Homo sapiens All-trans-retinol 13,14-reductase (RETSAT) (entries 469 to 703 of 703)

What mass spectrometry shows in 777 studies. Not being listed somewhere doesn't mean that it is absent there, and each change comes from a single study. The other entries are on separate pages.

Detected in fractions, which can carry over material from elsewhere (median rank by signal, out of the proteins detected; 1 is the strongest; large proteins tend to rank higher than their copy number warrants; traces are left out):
• HCT116 cells, nucleus  #770 of 4700 (1 study)
• HEK293F cells, cytoplasm  #880 of 5700 (1 study)
• glioblastoma cells, mitochondria-associated membranes  #1000 of 7500 (1 study)
• liver, low-speed pellet  #720 of 3600 (1 study)
• A549 cells, early endosomes (Homo sapiens with Influenza A virus)  #1100 of 7400 (1 study)
• N/TERT keratinocytes, cell surface  #720 of 2800 (1 study)
• HCT116 cells, membranes  #750 of 3100 (2 studies, 380 to 1100)
• A549 cells, late endosomes (Homo sapiens with Influenza A virus)  #1200 of 7200 (1 study)
• PC-3 cells, membranes  #970 of 4600 (1 study)
• myoblasts, membranes  #890 of 3000 (1 study)
• HEK293T cells, microsomes  #1600 of 6400 (1 study)
• IMR-90 cells, insoluble fraction  #2100 of 7300 (1 study)
• engineered vascular tissue, soluble extract  #2200 of 8100 (1 study)
• engineered vascular tissue, ECM-enriched extract (guanidine)  #2300 of 7800 (1 study)

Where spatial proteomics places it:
• endoplasmic reticulum  Flp-In 293 cells, MRC-5 cells, fibroblasts, HFFF2 cells, U2OS cells, liver, HEK293 cells, SGBS adipocytes, iNeurons, CFBE41o- cells, A549 cells

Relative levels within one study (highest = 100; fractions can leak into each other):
• pleura cancer cell lines 100, central nervous system cancer cell lines 90, skin cancer cell lines 84, biliary tract cancer cell lines 78, down to haematopoietic and lymphoid cancer cell lines 32
• HCC1419 cells 100, MDA-MB-157 cells 54, T47D cells 40, SUM149PT cells 37, down to MCF7 cells 27
• HCC2157 cells 100, MDA-MB-453 cells 30, MDA-MB-468 cells 30, SUM185PE cells 29, down to HCC1599 cells 21
• hepatocytes 100, hepatic stellate cells 17, liver sinusoidal endothelial cells 5, Kupffer cells 5
• foreskin fibroblasts 100, induced pluripotent stem cells 40, embryoid bodies 36
• RKO cells 100, HT-29 cells 76, induced pluripotent stem cells 55
• foreskin fibroblasts 100, embryonic stem cells 34, embryoid bodies 31
• foreskin fibroblasts 100, embryoid bodies 38, embryonic stem cells 32
• SKM-1 cells 100, MOLM-13 cells 97, SD-1 cells 89, MM1 cells 77, down to THP-1 cells 7
• G-361 cells 100, SK-MEL-3 cells 52, SK-MEL-1 cells 52, SH-4 cells 35, down to A375 cells 9
• TALL-104 cells 100, MOLT-16 cells 70, Kasumi-10 cells 69, PEER cells 66, down to P12-ICHIKAWA cells 26
• SU.86.86 cells 100, KYSE-270 cells 42, TT cells 22, COR-L24 cells 11
• HUVEC 100, iPSC-derived endothelial cells 40, induced pluripotent stem cells 10
• CAL-33 cells 100, SK-N-AS cells 72, HEK293T cells 72, Jurkat cells 44
• adipocytes 100, white adipose tissue 61, stromal vascular fraction 20
• PLC/PRF/5 cells 100, HepG2 cells 79, HuH-6 cells 29, Hep3B cells 28, down to PH5CH hepatocytes 12
• SK-MEL-2 cells 100, NCI-H1975 cells 82, LPS141 cells 75, NCI-H2030 cells 73, down to K562 cells 19
• SW1990 cells 100, AsPC-1 cells 66, PANC-1 cells 47, MIA PaCa-2 cells 43, down to Panc 10.05 cells 22
• GAMG cells 100, A549 cells 90, HepG2 cells 48, LNCaP cells 28, down to Jurkat cells 2
• PLC/PRF/5 cells 100, HepG2 cells 79, Huh-6 cells 29, Hep3B cells 28, down to PH5CH cells 12
• GIN31 cells membranes 100, GIN8 cells membranes 87, GIN28 cells membranes 55, astrocytes membranes 45
• JHOC-5 cells 100, SK-OV-3 cells 71, CaOV3 cells 36, NIH:OVCAR-3 cells 33, down to ES-2 cells 24
• fractions of neural stem cells: nucleus 100, whole 50, cytosol 44
• fractions of HEK293T cells: REEP5-positive ER membrane vesicles 100, microsomes 15, whole 5
• fractions of HEK293T cells: SEC61b-positive ER membrane vesicles 100, microsomes 18, whole 11
• fractions of MDA-MB-231 cells: blebbisomes 100, motile vesicles 93, large extracellular vesicles 53, small extracellular vesicles 14

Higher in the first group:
• 6 Gy irradiation (48 h) vs untreated, in PBRM1 knockout cells — human 1BR3-hTERT immortalized fibroblasts — 2x (n=2)
• A922500 (DGAT1 inhibitor, 72 h) vs untreated — human A375 melanoma cells — 1.7x (n=3)
• actinomycin D + nutlin-3a vs untreated — human A549 lung carcinoma cells (lysate) — 55x (n=3)
• RTCB knockout vs non-targeting control, both pre-treated with interferon alpha — human A549 lung adenocarcinoma cells pre-treated with interferon alpha — 2x (n=4)
• dexamethasone (1 µM, 48 h) vs untreated — human A549 lung adenocarcinoma cells — 1.8x (n=4)
• cisplatin vs dimethylformamide vehicle — human A549 lung carcinoma cells — 2.2x (n=5)
• osteogenic induction for 14 days vs growth medium (day 0), mock control cells — human ASC/TERT1 adipose-derived mesenchymal stem cells carrying an empty vector — 5.6x (n=3)
• EBV infection (2 days) vs uninfected — primary B cells isolated from human peripheral blood and cultured — 1.9x (n=3)
• EBV infection (4 days) vs uninfected — primary B cells isolated from human peripheral blood and cultured — 4.2x (n=3)
• EBV infection (7 days) vs uninfected — primary B cells isolated from human peripheral blood and cultured — 3.7x (n=3)
• EBV infection (14 days) vs uninfected — primary B cells isolated from human peripheral blood and cultured — 3.6x (n=3)
• EBV infection (28 days) vs uninfected — primary B cells isolated from human peripheral blood and cultured — 4.3x (n=3)
• adipogenic differentiation (14 days) vs undifferentiated — human bone marrow-derived mesenchymal stromal cells expanded in culture — 11x (n=5)
• RS-35d (20 µM, 24 h) vs DMSO vehicle — human BxPC-3 pancreatic ductal adenocarcinoma cells — 2.1x (n=3)
• tazemetostat vs DMSO, wild-type HIV-1 infection — human CD4+ T cells infected in vitro with wild-type HIV-1 — 2.4x (n=6)
• differentiated cells vs stem cells — differentiated epithelial cells of human colon organoids grown in vitro vs stem cells of human colon organoids grown in vitro — 2.3x (n=3)
• cortical organoids (BrainPhys medium) vs undifferentiated iPSCs — 10-week cortical organoids differentiated from human induced pluripotent stem cells vs human induced pluripotent stem cells (UCLiOO017-A-1 line) — 2.1x (n=3)
• Torin plus ATR inhibitor vs Torin alone — cultured human cells (FamC set) — 1.4x (n=4)
• Torin plus ATR inhibitor vs Torin alone — cultured human cells (FamB set) — 1.4x (n=4)
• STM METTL3 inhibitor vs DMSO — cultured human cells — 1.6x (n=4)
• LIN28B siRNA vs non-targeting control siRNA — human Daoy medulloblastoma cells — 1.5x (n=3)
• 30 days of differentiation vs undifferentiated stem cells — human neocortex-derived neuroepithelial stem cell cultures — 2.8x (n=3)
• 60 days of differentiation vs undifferentiated stem cells — human neocortex-derived neuroepithelial stem cell cultures — 3.4x (n=3)
• 90 days of differentiation vs undifferentiated stem cells — human neocortex-derived neuroepithelial stem cell cultures — 2.8x (n=3)
• 120 days of differentiation vs undifferentiated stem cells — human neocortex-derived neuroepithelial stem cell cultures — 2.2x (n=2)
• rosiglitazone vs solvent control — adipocytes differentiated in culture from stromal vascular fraction cells of human subcutaneous adipose tissue — 22x (n=7)
• DRESS vs healthy skin — pan-cytokeratin-positive keratinocytes laser-microdissected from FFPE skin biopsies of people — 1.6x (n=5)
• neoplastic parenchyma vs histologically healthy acinar parenchyma — microdissected parenchymal regions of pancreas from pancreatic ductal adenocarcinoma patients — 2x (n=9)
• YRDC knockdown vs control knockdown, both in high threonine medium — human GSC456 glioblastoma stem cells — 1.3x (n=4)
• gefitinib-resistant HCC827/GR vs parental HCC827 — human HCC827 lung adenocarcinoma cells — 1.7x (n=3)
• auxin-induced UPF1 depletion (24 h) vs DMSO — human HCT116 cells with auxin-inducible degron-tagged UPF1 — 1.6x (n=4)
• hypoxia (1% O2, 1 week) vs normoxia (21% O2) — human HEK293 wild-type cells — 1.8x (n=3)
• cPDS vs untreated — human HEK293T cells — 1.6x (n=5)
• MARCHF6 knockout vs non-targeting control — human HEK293T cells — 1.4x (n=3)
• follistatin vs untreated — human embryonic stem cell-derived skeletal muscle myotubes (GENEA016 line) differentiated in culture — 1.9x (n=3)
• HCMV infection (72 h) vs mock, in wild-type cells — human HFF-1 foreskin fibroblasts — 2x (n=4)
• HCMV infection (72 h) vs mock, in ZAP knockout cells — human HFF-1 foreskin fibroblasts — 1.6x (n=4)
• miR-940 overexpression vs control pre-miR transfection — human HT-1080 fibrosarcoma cells — 1.6x (n=4)
• RSL3 vs vehicle (DMSO) — human HT-1080 fibrosarcoma cells — 1.4x (n=3)
• ionizing radiation-induced senescence vs proliferating cells — human hTERT RPE-1 retinal pigment epithelial cells — 1.7x (n=4)
• Inflachromene (5 days) vs untreated — proliferative early-passage human IMR90 lung fibroblasts — 1.7x (n=3)
• induced hepatocytes vs iPSCs, both control — induced hepatocytes differentiated from human iPSCs in culture vs human induced pluripotent stem cells — 2.1x (n=5)
• day 1 vs day 0 of neuronal differentiation — H9 human embryonic stem cells differentiating into induced neurons by NGN2 induction — 1.6x (n=2)
• day 2 vs day 0 of neuronal differentiation — H9 human embryonic stem cells differentiating into induced neurons by NGN2 induction — 2.5x (n=2)
• day 4 vs day 0 of neuronal differentiation — H9 human embryonic stem cells differentiating into induced neurons by NGN2 induction — 2.3x (n=2)
• day 6 vs day 0 of neuronal differentiation — H9 human embryonic stem cells differentiating into induced neurons by NGN2 induction — 1.4x (n=2); this study has 4 more such comparisons
• day 7 of neuronal induction vs undifferentiated iPSCs — human iPSC-derived cells carrying doxycycline-inducible NGN2, cultured feeder-free — 2.7x (n=3)
• day 14 of neuronal induction vs undifferentiated iPSCs — human iPSC-derived cells carrying doxycycline-inducible NGN2, cultured feeder-free — 2.5x (n=3)
• aneurysm tissue without thrombus vs control aorta — infrarenal abdominal aorta tissue from human adults — 3.8x (n=5)
• day 60 vs day 5 of maturation, cTnC D65A mutant — human iPSC-derived cardiomyocytes — 2.9x (n=3)
• iPSC-derived endothelial cells (day 21) vs undifferentiated iPSCs — human iPSC-derived endothelial cells vs human induced pluripotent stem cells — 4.3x (n=3)
• day 17 of differentiation vs day 0 — human induced pluripotent stem cells differentiated into keratinocytes in culture — 4x (n=5)
• day 3 of neuronal differentiation vs undifferentiated iPSCs — human KOLF2.1J iPSCs differentiated into neurons in culture — 1.7x (n=5)
• day 7 of neuronal differentiation vs undifferentiated iPSCs — human KOLF2.1J iPSCs differentiated into neurons in culture — 1.7x (n=5)
• day 4 of differentiation vs day 0 iPSCs — human Ff-I01 iPSCs differentiated into hepatocyte-like cells in 2D culture — 3.7x (n=2)
• day 7 of differentiation vs day 0 iPSCs — human Ff-I01 iPSCs differentiated into hepatocyte-like cells in 2D culture — 3x (n=3)
• day 9 of differentiation vs day 0 iPSCs — human Ff-I01 iPSCs differentiated into hepatocyte-like cells in 2D culture — 3.2x (n=3)
• day 11 of differentiation vs day 0 iPSCs — human Ff-I01 iPSCs differentiated into hepatocyte-like cells in 2D culture — 3x (n=3); this study has 3 more such comparisons
• basal-out suspension culture vs Matrigel culture, both in differentiation medium for 6 days — human jejunal enteroids derived from adult stem cells — 1.8x (n=4)
• apical-out suspension culture vs Matrigel culture, both in differentiation medium for 6 days — human jejunal enteroids derived from adult stem cells — 2.8x (n=4)
• pitavastatin (24 h) vs DMSO, in BRAF-inhibitor resistant cells — human K029A melanoma cells — 1.4x (n=3)
• hepatocellular carcinoma vs intrahepatic cholangiocarcinoma on normal liver — fresh-frozen tumour tissue from patients with liver or bile duct cancers — 3.2x (n=6)
• 10 nM R1881 vs ethanol vehicle — human LNCaP cells grown in charcoal-stripped serum medium — 1.6x (n=3)
• compound T (48 h) vs DMSO — human LNCaP cells — 1.9x (n=3)
• A-83-01 vs no inhibitor, both with TGFb — human LX2 hepatic stellate cells — 1.5x (n=3)
• STARD7 shRNA knockdown vs control shRNA — human MCF7 breast cancer cells — 2x (n=3)
• long-term estrogen-deprived (LTED) vs parental, both serum-starved and unstimulated — human MCF7 breast cancer cells — 1.5x (n=3)
• long-term estrogen-deprived (LTED) cells in their own estrogen-free medium vs parental cells in normal medium — human MCF7 breast cancer cells — 1.8x (n=3)
• long-term estrogen deprivation vs parental regular medium — human MCF7 breast cancer cells — 1.8x (n=3)
• palbociclib (7 days) vs DMSO, in serum-containing medium — human MDA-MB-231 breast cancer cells — 2.1x (n=2)
• palbociclib (7 days) vs DMSO, serum-free medium for the last 24 h — human MDA-MB-231 breast cancer cells — 2x (n=3)
• radioresistant vs parental (radiosensitive) — human MDA-MB-231 triple-negative breast cancer cells — 2.3x (n=3)
• doxycycline-induced CDS2 knockout vs DMSO vehicle — human OMM2.5 uveal melanoma cells expressing Cas9 with a doxycycline-inducible CDS2 sgRNA — 1.5x (n=3)
• RMC-7977 (168 h) vs DMSO — human PANC-1 pancreatic cancer cells — 1.5x (n=3)
• sotorasib (5 days) vs DMSO — human pancreatic ductal adenocarcinoma cells — 1.6x (n=3)
• 5 uM brequinar (24 h) vs DMSO — human PaTu-8902 pancreatic cancer cells — 1.4x (n=3)
• 5 uM brequinar (24 h) vs DMSO — human PaTu-8988T pancreatic cancer cells — 2.3x (n=3)
• PC3 prostate cancer cells vs benign RWPE-1 cells, both in MEM — human PC3 prostate cancer cells vs human RWPE-1 benign prostate epithelial cells — 3.7x (n=3)
• compound T (48 h) vs DMSO — human PC3 cells — 1.7x (n=3)
• day 8 vs day 0 of neuronal induction, 2D culture — human ReNcell neural stem cells differentiated into neurons — 1.6x (n=2)
• day 18 vs day 0 of neuronal induction, 2D culture — human ReNcell neural stem cells differentiated into neurons — 1.7x (n=2)
• day 8 vs day 0 of neuronal induction, 3D culture — human ReNcell neural stem cells differentiated into neurons — 1.5x (n=2)
• day 18 vs day 0 of neuronal induction, 3D culture — human ReNcell neural stem cells differentiated into neurons — 1.6x (n=2)
• miR-143 mimic vs scrambled control miRNA — primary human retinal endothelial cells — 1.7x (n=4)
• 48 h after enzymatic dissociation vs undissociated monolayer — human induced pluripotent stem cell-derived retinal pigment epithelium monolayers — 1.3x (n=3)
• palbociclib alone (enlarged) vs palbociclib plus Torin1 for 6 days — human RPE1 cells arrested in G1 with palbociclib — 1.6x (n=3)
• enlarged cells vs contact-inhibited cells, both in palbociclib for 6 days — human RPE1 cells arrested in G1 with palbociclib — 1.4x (n=3)
• CTCF degradation by IAA (24 h) vs untreated — human SEM B-cell acute lymphoblastic leukemia cells carrying an auxin-inducible degron on CTCF — 1.4x (n=3)
• CTCF degradation by IAA (48 h) vs untreated — human SEM B-cell acute lymphoblastic leukemia cells carrying an auxin-inducible degron on CTCF — 1.5x (n=3)
• 10 µM TBBPS vs DMSO (4 days) — in vitro differentiated human SGBS adipocytes — 1.6x (n=4)
• rosiglitazone vs DMSO (8 days) — in vitro differentiated human SGBS adipocytes — 1.7x (n=3)
• 10 µM TBBPS vs DMSO (8 days) — in vitro differentiated human SGBS adipocytes — 1.8x (n=4)
• 10 µM TCBPS vs DMSO (8 days) — in vitro differentiated human SGBS adipocytes — 1.5x (n=4)
• differentiated vs undifferentiated, wild type — human SH-SY5Y neuroblastoma cells — 1.8x (n=3)
• long-term endurance training vs untrained, in men — vastus lateralis skeletal muscle of adult men — 1.4x (n=9)
• 2 days after wounding vs 1 day after wounding — full-thickness skin biopsies from leg wounds of healthy older adults — 2.4x (n=14)
• 7 days after wounding vs 1 day after wounding — full-thickness skin biopsies from leg wounds of healthy older adults — 1.3x (n=14)
• VZV infection (30 h) vs uninfected — human SK-N-BE2 neuroblastoma cells — 1.9x (n=4)
• 500 nM decitabine vs untreated — human SKOV3-IP1 ovarian cancer cells — 1.9x (n=3)
• MZ1-resistant vs parental — human SUM159 breast cancer cells — 2x (n=4)
• 2% DMSO vs N2B27 medium without DMSO — human naive pluripotent stem cells differentiated in 2D culture toward trophectoderm — 1.5x
• prostratin vs untreated — human U1 promonocytic cells latently infected with HIV-1 — 1.3x (n=3)
• Nutlin-3a (24 h) vs DMSO, in parental cells — human U2OS osteosarcoma cells — 1.9x (n=10)
• Nutlin-3a (24 h) vs DMSO, in RFX7 knock-out cells — human U2OS osteosarcoma cells — 1.9x (n=10)
• DON vs untreated — human U937 promonocytic cells — 1.4x (n=3)
• DON plus prostratin vs untreated — human U937 promonocytic cells — 1.3x (n=3)

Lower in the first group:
• dBET6-resistant vs parental — human A1847 ovarian cancer cells — 1.6x (n=4)
• thalidomide-degrader-resistant vs parental — human A1847 ovarian cancer cells — 2.6x (n=4)
• Crohn's disease affected area vs control — ascending colon biopsies from pediatric patients — 1.8x (n=32)
• ulcerative colitis affected area vs control — ascending colon biopsies from pediatric patients — 1.7x (n=30)
• HIV-1 and SARS-CoV-2 co-infection vs mock — primary human brain astrocytes cultured from healthy cortical tissue — 1.4x (n=3)
• triple-negative breast tumor vs matched adjacent non-tumor tissue — surgically resected breast tissue from patients with triple-negative breast cancer — 2x (n=9)
• BT-549 triple-negative breast cancer cells vs non-tumorigenic MCF-10A cells — human BT-549 breast cancer cells vs human MCF-10A breast epithelial cells — 14x (n=9)
• 3D culture vs 2D culture — human C3A hepatocellular carcinoma cells — 3.9x (n=3)
• SARS-CoV-2 infection (24 h) vs mock — human Calu-3 cells — 1.4x (n=3)
• colon tumour vs non-tumour mucosa — extracellular vesicles isolated from the interstitium of human colon tissue — 2.3x (n=10)
• primary colorectal carcinoma vs normal adjacent mucosa — colon tissue of patients with metastatic colorectal cancer — 4.5x (n=4)
• colorectal cancer tumor vs adjacent normal tissue — colon tissue from colorectal cancer patients — 2x (n=45)
• colorectal adenocarcinoma vs matched benign colonic mucosa — colorectal adenocarcinoma tissue of colorectal cancer patients vs colonic mucosa of colorectal cancer patients — 2.9x (n=15)
• Torin vs DMSO — cultured human cells (FamC set) — 1.6x (n=4)
• Torin vs DMSO — cultured human cells (FamB set) — 1.3x (n=4)
• 20 µM berberine vs DMSO control — human HCT116 colon cancer cells — 2.4x (n=3, technical repeats)
• non-peripartum cardiomyopathy vs healthy donors — left ventricular myocardium of adult women — 1.3x (n=4)
• FLAG-UPF3A overexpression vs wild type — human HEK293 cells — quantified only in wild type (n=4)
• MLN4924 (2 µM, 24 h) vs DMSO — human HEK293T cells — 1.8x (n=3)
• chronic heat stress 39 °C for 1 day vs 37 °C, Hsp90α knockout — human HEK293T cells — 1.7x (n=3)
• chronic heat stress 39 °C for 4 days vs 37 °C, Hsp90α knockout — human HEK293T cells — 1.5x (n=3)
• DMAG-17 (3 days) vs untreated — proliferative early-passage human IMR90 lung fibroblasts — 1.9x (n=3)
• FAM134C-GFP rescue vs double knockout without rescue — human H9 embryonic stem cell-derived induced neurons at day 12 of differentiation — 1.3x (n=3)
• iPSC 201B7 vs parental dermal fibroblasts — human induced pluripotent stem cells 201B7 vs human dermal fibroblasts HDF1388 in culture — 5.1x (n=3)
• chronic BRAF-inhibitor resistant vs parental, both DMSO-treated — human K029A melanoma cells — 4.6x (n=3)
• pitavastatin plus GGPP vs pitavastatin alone, in BRAF-inhibitor resistant cells — human K029A melanoma cells — 1.3x (n=3)
• imatinib-resistant ImR vs parental K562, both drug-free — human K562 chronic myeloid leukemia cells and their imatinib-resistant derivative ImR — 1.4x (n=4)
• differentiation day 3 (72 h) vs proliferating myoblasts (day -1) — immortalized human KM155C25 skeletal muscle satellite cells — 1.3x (n=3)
• differentiation day 4 (96 h) vs proliferating myoblasts (day -1) — immortalized human KM155C25 skeletal muscle satellite cells — 1.4x (n=3)
• hepatocellular carcinoma tumor vs adjacent non-tumor tissue — liver tissue from patients with hepatocellular carcinoma — 2.1x (n=124)
• hepatocellular carcinoma tumor vs matched adjacent non-tumor tissue — liver tissue of hepatocellular carcinoma patients — 2.3x (n=8)
• hepatocellular carcinoma tumor vs adjacent non-tumorous liver — immune cell-depleted cell pellets (tumor, hepatocyte and stromal cells) from liver tissue of patients with hepatocellular carcinoma — 1.7x (n=29)
• MALAT1 knockdown vs negative control — human LM3 hepatocellular carcinoma cells — 1.7x (n=3)
• large cell neuroendocrine carcinoma vs adenocarcinoma — early-stage non-small cell lung cancer tumours — 1.4x (n=10)
• tamoxifen-resistant (TAMR) vs parental, both serum-starved and unstimulated — human MCF7 breast cancer cells — 2.1x (n=3)
• tamoxifen-resistant (TAMR) cells with 4-hydroxytamoxifen vs parental cells in normal medium — human MCF7 breast cancer cells — 2.1x (n=3)
• Melbourne Medium vs conventional DMEM, both in 2D culture — human MDA-MB-231 breast cancer cells — 2.5x (n=4)
• MDA-MB-231 triple-negative breast cancer cells vs non-tumorigenic MCF-10A cells — human MDA-MB-231 breast cancer cells vs human MCF-10A breast epithelial cells — 3.1x (n=9)
• CAF-induced MDSC vs immature dendritic cells — monocyte-derived myeloid cells from healthy human blood donors — 1.6x (n=3)
• day 10 vs day 1 of differentiation, without IGF1 — primary human myotubes differentiated in culture from skeletal muscle myoblasts in serum-free medium — 1.8x (n=4)
• pancreatoblastoma vs normal — formalin-fixed paraffin-embedded pancreas tissue from people — 1.9x (n=9)
• pancreatoblastoma vs acinar cell carcinoma — formalin-fixed paraffin-embedded pancreas tissue from people — 1.7x (n=10)
• 5 uM brequinar (7 days) vs DMSO — human PaTu-8902 pancreatic cancer cells — 1.4x (n=3)
• JNJ-64619178 plus indisulam (96 h) vs DMSO — human PSN1 pancreatic cancer cells — 2.2x (n=8)
• doxycycline-induced EWSR1-FLI1 knockdown vs untreated — human RD-ES Ewing sarcoma cells with doxycycline-inducible EWSR1-FLI1 shRNA — 1.5x (n=3)
• periprosthetic joint infection vs non-infectious arthroplasty failure — sonicate fluid from arthroplasty components removed at revision surgery from people — 2.1x (n=24)
• 32 °C vs 37 °C in non-silencing control cells — human U-2 OS osteosarcoma cells — quantified only in control 37 °C (n=4)

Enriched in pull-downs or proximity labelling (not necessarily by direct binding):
• FLAG-SPSB1 pull-down vs empty vector pull-down — anti-FLAG pull-downs from human 293FT cells — 7.3x (n=4)
• calnexin-HA pull-down vs untagged-cell pull-down, mock-infected — anti-HA pull-downs of ER-enriched post-mitochondrial fractions from human A549 cells — 7.2x (n=6)
• TXNDC15-GFP pull-down vs control IP — GFP pull-downs from human cultured epithelial cells — 500x (n=2)
• x-alk-TA probe with UV vs without UV — neutravidin pull-downs of clicked probe-labeled proteins from human epithelial cancer cells — 2.9x (n=4)
• SLC6A8 wild-type pull-down vs GFP alone — Strep-Tactin pull-downs from human HEK293 Jump-In cells expressing Strep-HA tagged bait — quantified only in SLC6A8 WT (n=2)
• TwinStrep-AMPK alpha1 pull-down vs vector control pull-down — Strep affinity pull-downs from human HEK293T cells — quantified only in AMPK alpha1 bait (n=3)
• PLD3-FLAG pull-down vs untagged PLD3 control — anti-FLAG pull-downs from human HEK293T cells co-expressing PLD3 and FICD — quantified only in PLD3-FLAG bait (n=3)
• TurboID-TMEM120A vs TurboID-NES — streptavidin pull-downs from ER membrane fractions of human HEK293T cells treated with oleic acid — 6.6x (n=3)
• 673A-Ald probe pull-down vs DMSO no-probe control — streptavidin pull-downs from human cells with doxycycline-induced NRAS Q61R expression after 14 days of senescence induction — 5.7x (n=4)
• 673A-MA probe pull-down vs DMSO no-probe control — streptavidin pull-downs from human cells with doxycycline-induced NRAS Q61R expression after 14 days of senescence induction — 6.3x (n=4)
• OB-b3 probe (1 µM) vs null probe (20 µM) — biotin-azide Neutravidin pull-downs of photo-crosslinked probe-labelled proteins from human SJSA-1 cells — quantified only in OB-b3 probe (n=4)
• APEX2-ULK1-K46I vs APEX2 alone, both tethered to mitochondria — APEX2 proximity-labelling streptavidin pull-downs from human U2OS Flp-In T-REx cells expressing mitochondria-anchored FRB-FIS1 — 3.6x (n=3)

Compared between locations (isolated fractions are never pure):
• adipocyte-fraction EVs vs stromal vascular fraction EVs — Homo sapiens extracellular vesicles — 52x higher (n=11)
• primary adipocytes vs stromal vascular fraction — Homo sapiens — 4.9x higher (n=7)
• blood outgrowth endothelial cells vs umbilical vein endothelial cells, both untreated — Homo sapiens — 1.9x higher (n=3)
• membrane/organelle fraction vs cytosol, resting cells — Homo sapiens CD4+ T cells — 3.8x higher (n=3)
• isolated cerebral vessels vs bulk cortical tissue — cortical brain tissue of healthy adult humans — 3x higher (n=4)
• fibroblasts vs embryonic stem cells — Homo sapiens — 2x higher (n=3)
• fibroblasts vs iPSCs — Homo sapiens — 2.3x higher (n=3)
• foreskin fibroblasts vs H9 embryonic stem cells — Homo sapiens — 2.9x higher (n=3)
• foreskin fibroblasts vs HS980 embryonic stem cells — Homo sapiens — 3x higher (n=3)
• HCT116 vs HCT15 cells, both with BSA vehicle — Homo sapiens — 1.6x higher (n=6)
• nuclear fraction vs cytoplasmic fraction — Homo sapiens HEK293F cells — quantified only in cytoplasm input (n=4)
• microsomes vs cell lysate — human HEK293T cells expressing cleavable epitope-tagged REEP5 — 2.8x higher (n=3)
• microsomes vs cell lysate — human HEK293T cells expressing cleavable epitope-tagged SEC61b — 1.5x higher (n=3)
• hepatic stellate cells vs hepatocytes — Homo sapiens — 4.7x lower (n=3)
• HepG2 cells vs PH5CH hepatocytes — Homo sapiens — 6.4x higher (n=3)
• HLE cells vs PH5CH hepatocytes — Homo sapiens — 1.7x higher (n=3)
• HT-29 cells vs iPSCs — Homo sapiens — 1.4x higher (n=3)
• HUVECs vs iPSCs — Homo sapiens — 10x higher (n=3)
• CD44-negative GLAST-negative oligodendrocyte-like cells vs CD44-positive GLAST-positive astrocyte-like cells — sorted cells of the IDH1-mutant astrocytoma-derived line LGG275 after growth factor withdrawal — 2x lower (n=3)
• liver sinusoidal endothelial cells vs hepatocytes — Homo sapiens — 19x lower (n=3)
• MoVes vs small EVs — extracellular vesicles from human MDA-MB-231 breast cancer cells — 7.1x higher (n=3)
• nucleus vs whole cell input — human neural stem cells — 1.9x higher (n=4)
• nucleus vs cytosol — human neural stem cells — 2.2x higher (n=4)
• RKO cells vs iPSCs — Homo sapiens — 1.8x higher (n=3)
• whole adipose tissue vs stromal vascular fraction — Homo sapiens — 3.1x higher (n=7)

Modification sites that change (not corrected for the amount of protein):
• K337 acetylation (Q6NUM9): MS-275 (3 µM, 24 h) vs untreated — human HAP1 cells — 1.4x higher (n=3)
• K337 acetylation (Q6NUM9): HDAC3 knockout with catalytically inactive HDAC3 vs wild type — human HAP1 cells — 1.5x lower (n=3)
• S484 phosphorylation (Q6NUM9): DYRK1B-SFB overexpression (doxycycline, 36 h) vs DYRK1B control line — human RPE1 epithelial cells — 1.4x higher (n=2)
• S484 phosphorylation (Q6NUM9): 2 µM rosiglitazone vs solvent control — differentiated human SGBS adipocytes at day 12 — 4.4x higher (n=4)